# Albumin and globulin proteins in emmer wheat flour grown at field site OLI [1-174 of 522]

Salt-soluble albumins and globulins were extracted from whole-kernel flour of several emmer (Triticum dicoccum) varieties grown at one field location. Emmer is a tetraploid hulled wheat carrying the A and B genomes. This fraction contains the alpha-amylase/trypsin inhibitors (ATIs), which are implicated in wheat sensitivity and baker's asthma. Proteins were identified against a mixed Triticum database, so names may come from related species.

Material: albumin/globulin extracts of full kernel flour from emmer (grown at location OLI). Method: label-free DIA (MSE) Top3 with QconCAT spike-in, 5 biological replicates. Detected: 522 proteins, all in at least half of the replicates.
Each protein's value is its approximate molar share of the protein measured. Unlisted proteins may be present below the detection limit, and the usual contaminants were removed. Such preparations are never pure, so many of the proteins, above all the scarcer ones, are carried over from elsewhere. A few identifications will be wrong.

P17314 (Alpha-amylase/trypsin inhibitor CM3) [11%]
TRITD_4Av1G201430 (Uncharacterized protein) [A0A446RB40] [6%]
TRITD_4Bv1G206310 (Beta-amylase) [A0A446SKS8] [4.6%]
wtai-CM2 (Putative alpha-amylase inhibitor CM2) [D2TGC2] [4.4%]
B9VRI3 (Alpha-amylase inhibitor CM16 subunit) [3.3%]
TRIUR3_15929 (Globulin-1 S allele) [M7ZQM3] [2.8%]
TRITD_4Bv1G004760 (Uncharacterized protein) [A0A446RPN8] [2.7%]
TRITD_5Bv1G214030 (Uncharacterized protein) [A0A446UQF7] [2.6%]
TRITD_4Bv1G004800 (Uncharacterized protein) [A0A446RPN4] [2.3%]
TRITD_5Av1G257530 (Beta-amylase) [A0A446TRT1] [2.2%]
glo-3B (Globulin 3B) [B7U6L5] [1.9%]
TRITD_5Bv1G092570 (Non-specific lipid-transfer protein) [A0A446U3P8] [1.8%]
TRIUR3_05089 (Globulin-1 S allele) [M8A380] [1.7%]
TRITD_7Av1G008200 (AAI domain-containing protein) [A0A446WXS8] [1.5%]
LOC123099243 (Beta-amylase) [A0A3B6U9P0] [1.5%]
AAI (Dimeric alpha-amylase inhibitor) [C3VW96] [1.3%]
Q7X9M2 (Beta-amylase) [1.3%]
LOC123102968 (AAI domain-containing protein) [A0A3B5YPZ7] [1.2%]
TRITD_5Bv1G231210 (rRNA N-glycosidase) [A0A446UUH9] [1.2%]
LOC123083417 (Bifunctional inhibitor/plant lipid transfer protein/seed storage helical domain-containing protein) [A0A3B6I5M0] [1.2%]
P82901 (Non-specific lipid-transfer protein 2P) [0.89%]
Gsp1A (Grain softness protein) [A8QR92] [0.88%]
LOC123150111 (Peroxidase) [A0A3B6R8P8] [0.77%]
P82900 (Non-specific lipid-transfer protein 2G) [0.77%]
Q4Z8L7 (Class II chitinase) [0.72%]
P16347 (Endogenous alpha-amylase/subtilisin inhibitor) [0.56%]
wtai-CM1 (Alpha amylase inhibitor CM1) [C7C4X0] [0.56%]
LOC123105370 (Cupin type-1 domain-containing protein) [A0A3B6KNF4] [0.52%]
TRITD_1Bv1G135990 (Uncharacterized protein) [A0A446JYY6] [0.52%]
LOC542896 (Beta-amylase) [A0A3B6KSH4] [0.5%]
PR4 (Pathogenesis-related protein 4) [Q9SQG8] [0.49%]
LOC123190733 (Uncharacterized protein) [A0A3B5XVL2] [0.49%]
LOC125537024 (Globulin) [H9XH65] [0.49%]
TRITD_1Av1G143760 (Uncharacterized protein) [A0A446J070] [0.48%]
TRITD_4Av1G045640 (Uncharacterized protein) [A0A446QRV2] [0.46%]
LOC123184531 (AAI domain-containing protein) [A0A3B5XTA4] [0.45%]
TRIUR3_25662 (Histone H4) [M7ZMQ6] [0.41%]
Q9SQG4 (PR-4) [0.41%]
A4GFP8 (Dimeric alpha-amylase inhibitor) [0.39%]
A7XDG3 (Gamma gliadin) [0.37%]
P0CZ05 (Avenin-like b2) [0.36%]
LOC123162394 (SHSP domain-containing protein) [A0A3B6SLN9] [0.36%]
LOC123158906 (chitinase) [A0A3B6SU01] [0.35%]
m-1 (M-1) [R4ZAP2] [0.33%]
TRITD_1Bv1G177800 (AAI domain-containing protein) [A0A446K5V5] [0.33%]
TRITD_7Bv1G181250 (Uncharacterized protein) [A0A446YS33] [0.32%]
LOC123180370 (Uncharacterized protein) [A0A3B5ZRA1] [0.32%]
TRITD_4Av1G054470 (Uncharacterized protein) [A0A446QTL6] [0.31%]
A0A3B6SRT8 (Histone H2B) [0.29%]
WMAI (Monomeric alpha-amylase inhibitor) [C4P5U2] [0.29%]
A0A1D5UB33 (AAI domain-containing protein) [0.29%]
LOC542887 (Thaumatin-like protein) [Q8S4P7] [0.29%]
TRITD_3Av1G277270 (Peroxidase) [A0A446P5Y7] [0.28%]
TRITD_3Av1G277510 (Peroxidase) [A0A446P620] [0.28%]
LOC123110140 (Thaumatin-like protein) [A0A3B6LFC8] [0.27%]
TRITD_1Av1G028650 (CENP-T_C domain-containing protein) [A0A446IM58] [0.26%]
LOC123122480 (Secretory protein) [A0A3B5YWB5] [0.25%]
LOC123095072 (AAI domain-containing protein) [A0A3B6ITU0] [0.25%]
LOC123182352 (Aldo_ket_red domain-containing protein) [A0A3B5ZYX1] [0.25%]
LOC123087893 (Uncharacterized protein) [A0A3B5YTY7] [0.23%]
TRITD_2Av1G034290 (Sod_Cu domain-containing protein) [A0A446KN56] [0.23%]
B8YM21 (Beta purothionin) [0.22%]
TRITD_1Av1G179140 (Histone H4) [A0A446J5F3] [0.22%]
J7K291 (Alpha purothionin) [0.21%]
LOC543084 (Uncharacterized protein) [A0A3B5Z2Q5] [0.21%]
LOC123093119 (Cupin type-1 domain-containing protein) [A0A3B6ISM7] [0.2%]
TRITD_3Bv1G023780 (Uncharacterized protein) [A0A446PD48] [0.2%]
LOC123098890 (AAI domain-containing protein) [A0A3B6JR20] [0.19%]
TRITD_1Av1G156270 (Uncharacterized protein) [A0A446J1L4] [0.19%]
LOC123076946 (SHSP domain-containing protein) [A0A1D5WW00] [0.19%]
LOC123143676 (Uncharacterized protein) [A0A3B5Z3G6] [0.19%]
TRAES_3BF063200010CFD_c1 (Core Histone H2A/H2B/H3 domain-containing protein) [A0A080YTW0] [0.19%]
LOC123158928 (SMP domain-containing protein) [A0A3B6SH42] [0.18%]
LOC123123158 (Cupin type-1 domain-containing protein) [A0A3B6MYZ0] [0.18%]
LOC123181082 (Malate dehydrogenase) [A0A3B5ZSR0] [0.18%]
TRITD_4Av1G184810 (Uncharacterized protein) [A0A446R716] [0.18%]
AVNLA (Avenin-like a1) [Q2A784] [0.18%]
wmai-0.28 (Putative alpha-amylase inhibitor 0.28) [D2TGC3] [0.18%]
Q7XYF0 (Seed storage protein) [0.17%]
TRITD_7Bv1G146550 (Uncharacterized protein) [A0A446YLV1] [0.17%]
TRITD_2Bv1G025720 (Elongation factor 1-alpha) [A0A446LVJ8] [0.16%]
TRITD_4Av1G212260 (Enolase_N domain-containing protein) [A0A446RCZ0] [0.16%]
LOC123147162 (Chitin-binding type-1 domain-containing protein) [A0A3B6RP58] [0.16%]
TRIUR3_16233 (Alpha-1,4-glucan-protein synthase) [M7ZLT6] [0.16%]
TRITD_4Av1G125870 (Uncharacterized protein) [A0A446QZF6] [0.15%]
LOC123081580 (Uncharacterized protein) [A0A3B6HPE1] [0.15%]
TRAES_3BF072300070CFD_c1 (Peroxidase) [A0A077S7C3] [0.15%]
alphaCENH3 (Centromeric histone H3) [A0A0G3YL53] [0.15%]
bd27k (Tri a Bd 27K) [D2TE73] [0.15%]
A0A0M5JZA8 (LEA3) [0.15%]
A0A3B6DFQ8 (Tr-type G domain-containing protein) [0.15%]
LOC123108206 (rRNA N-glycosidase) [A0A3B6KQI7] [0.15%]
Gsp-1A (Grain softness protein) [B6RR52] [0.14%]
PDI (Protein disulfide-isomerase) [P52589] [0.14%]
TRITD_1Av1G008410 (Uncharacterized protein) [A0A446IJA7] [0.14%]
TRITD_7Bv1G120760 (Glyceraldehyde-3-phosphate dehydrogenase) [A0A446YIE3] [0.14%]
PDF16 (Defensin) [A0A060AQ78] [0.14%]
35D7.3 (Oleosin) [I3NM41] [0.14%]
LOC123081860 (Gamma-interferon-inducible lysosomal thiol reductase) [A0A3B6HU08] [0.13%]
I6PWK7 (Dimeric alpha-amylase inhibitor) [0.13%]
LOC123074592 (Uncharacterized protein) [A0A3B6GXD3] [0.13%]
LOC123081690 (Cupin type-1 domain-containing protein) [A0A3B6HSA4] [0.13%]
E6Y2L2 (Salt tolerant correlative protein) [0.13%]
PER1 (1-Cys peroxiredoxin PER1) [Q6W8Q2] [0.13%]
LOC123176155 (rRNA N-glycosidase) [A0A1D5ZL98] [0.13%]
LOC123148883 (AAI domain-containing protein) [A0A3B6RB11] [0.13%]
TRITD_2Av1G043630 (Thioredoxin domain-containing protein) [A0A446KQF8] [0.13%]
GAPC3 (Glyceraldehyde-3-phosphate dehydrogenase) [A0A096UTL2] [0.13%]
LOC123066247 (Uncharacterized protein) [A0A3B5Y5E3] [0.13%]
A0A3B5YRG3 (Dehydroascorbate reductase) [0.13%]
LOC123187684 (4-hydroxy-7-methoxy-3-oxo-3,4-dihydro-2H-1,4-benzoxazin-2-yl glucosidebeta-D-glucosidase) [A0A3B6ASR5] [0.13%]
ald (Fructose-bisphosphate aldolase) [Q8VWM9] [0.12%]
LOC123107821 (SMP domain-containing protein) [A0A3B6KMM5] [0.12%]
TRITD_6Bv1G224180 (Uncharacterized protein) [A0A446WTR8] [0.12%]
Q6J162 (S-type low molecular weight glutenin L4-292) [0.12%]
Q5UHH8 (0.19 dimeric alpha-amylase inhibitor) [0.12%]
TRITD_5Bv1G218230 (H15 domain-containing protein) [A0A446URQ1] [0.12%]
LOC123125934 (BOWMAN_BIRK domain-containing protein) [A0A1D5ZVN9] [0.12%]
TRIUR3_32340 (Luminal-binding protein 3) [M8AD47] [0.11%]
TRIUR3_24343 (Protein disulfide-isomerase) [M7Z226] [0.11%]
LOC123161966 (Thaumatin-like protein) [A0A3B6SNK2] [0.11%]
TRITD_2Bv1G043230 (Superoxide dismutase) [A0A446LYA3] [0.11%]
A5HE08 (Dimeric alpha-amylase inhibitor) [0.11%]
LOC123046487 (Uncharacterized protein) [A0A3B6CE61] [0.11%]
G8CN59 (Methanethiol oxidase) [0.11%]
TRIUR3_02356 (Gamma-hordein-3) [M7ZT31] [0.11%]
TRITD_1Bv1G100840 (Ldh_1_C domain-containing protein) [A0A446JTK4] [0.11%]
TRITD_4Bv1G110140 (Uncharacterized protein) [A0A446S4V4] [0.1%]
P27807 (Histone H2B.1) [0.1%]
LOC123157961 (Aldose 1-epimerase) [A0A3B6SAG6] [0.1%]
Glu-Ax (High molecular weight glutenin subunit) [A0A0X9BSF8] [0.1%]
T1M110 (Histone domain-containing protein) [0.1%]
P12783 (Phosphoglycerate kinase, cytosolic) [0.1%]
LOC123095197 (SMP domain-containing protein) [A0A3B6IX62] [0.1%]
glu-3 (LMW-GS) [R9XV91] [0.1%]
TRITD_5Av1G192450 (UTP--glucose-1-phosphate uridylyltransferase) [A0A446TC25] [0.1%]
TRITD_1Av1G143780 (Uncharacterized protein) [A0A446J071] [0.1%]
A0A3B5YRR0 (Chymotrypsin inhibitor-2) [0.099%]
Q94G97 (Gamma-gliadin) [0.097%]
Gbl1 (Storage protein) [Q7DMU0] [0.096%]
TRITD_4Av1G065600 (Uncharacterized protein) [A0A446QV63] [0.094%]
TRITD_4Bv1G037520 (Thioredoxin domain-containing protein) [A0A446RWI0] [0.094%]
TRITD_1Bv1G168420 (Aldo_ket_red domain-containing protein) [A0A446K4K9] [0.092%]
LOC123084873 (SMP domain-containing protein) [A0A3B6HRX1] [0.092%]
TRITD_5Av1G160400 (Uncharacterized protein) [A0A446T6Q0] [0.091%]
P30569 (EC protein I/II) [0.091%]
TRITD_5Av1G220580 (H15 domain-containing protein) [A0A446TJ64] [0.091%]
TRIUR3_18522 (Glutathione S-transferase DHAR2) [M7ZKX9] [0.09%]
LOC123135098 (Uncharacterized protein) [A0A3B5YZL3] [0.09%]
LOC100415869 (Peroxiredoxin) [A0A3B6DBZ8] [0.09%]
TRITD_3Bv1G217320 (Fructose-bisphosphate aldolase) [A0A446Q7L3] [0.089%]
T1MC80 (NAC-A/B domain-containing protein) [0.088%]
TRITD_4Av1G050690 (Tr-type G domain-containing protein) [A0A446QT22] [0.087%]
LOC123088391 (AAI domain-containing protein) [A0A3B6I2R2] [0.087%]
A0A455QSC4 (Alpha-gliadin) [0.087%]
LOC542830 (Secretory protein) [A0A3B5XYR7] [0.087%]
LOC123092206 (Cupin type-1 domain-containing protein) [A0A3B6IQY2] [0.087%]
TRITD_3Av1G033320 (KH type-2 domain-containing protein) [A0A446N6X0] [0.086%]
LOC123099942 (Uncharacterized protein) [A0A3B6JHJ7] [0.085%]
LOC123167245 (Seed maturation protein) [A0A3B6RKV2] [0.085%]
TRITD_2Av1G248570 (Uncharacterized protein) [A0A446LE01] [0.084%]
LOC123156199 (Peroxiredoxin) [A0A3B6SJF8] [0.084%]
TRITD_1Av1G180520 (Uncharacterized protein) [A0A446J5N5] [0.083%]
LOC123182954 (ATP synthase subunit beta) [A0A3B5Y5K9] [0.083%]
TRITD_7Av1G163420 (Gp_dh_N domain-containing protein) [A0A446XIV3] [0.083%]
LOC123104012 (Uncharacterized protein) [A0A3B6KKC0] [0.081%]
TRITD_5Av1G005750 (Uncharacterized protein) [A0A446SMJ3] [0.08%]
Q9ST57 (Serpin-Z2A) [0.079%]
FBA11 (Fructose-bisphosphate aldolase) [A0A1D5VD11] [0.079%]
A0A3B6LDJ7 (Thaumatin-like protein) [0.078%]
TRAES_3BF072800050CFD_c1 (Uncharacterized protein) [A0A077RY45] [0.078%]
TRIUR3_24891 (Uncharacterized protein) [M8A2L5] [0.077%]
TRITD_1Av1G028050 (Uncharacterized protein) [A0A446IM42] [0.076%]
LOC123134029 (BOWMAN_BIRK domain-containing protein) [A0A341P3U8] [0.076%]

The ATI subunit CM3 is the most abundant protein, and CM2, CM16, CM1 and dimeric inhibitors also rank high. Beta-amylases, globulins and lipid-transfer proteins make up much of the rest of the top of the list.